FCSK – Fucose kinase, Sus scrofa [A0A286ZV07]

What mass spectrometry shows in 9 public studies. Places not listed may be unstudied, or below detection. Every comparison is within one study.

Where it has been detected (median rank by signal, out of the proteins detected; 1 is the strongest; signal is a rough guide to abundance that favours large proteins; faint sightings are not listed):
- oocytes  #550 of 1700 (1 study)
- liver  #1700 of 5600 (1 study)
- pancreas  #2200 of 6500 (2 studies, 2100 to 2200)
- endometrium  #2500 of 5100 (1 study)
- lung  #2700 of 6100 (1 study)
- kidney  #2100 of 3300 (1 study)
- caudate nucleus  #2800 of 5100 (1 study)
- pancreatic ductal organoids  #3700 of 8300 (1 study)
- cerebral cortex  #2800 of 4600 (1 study)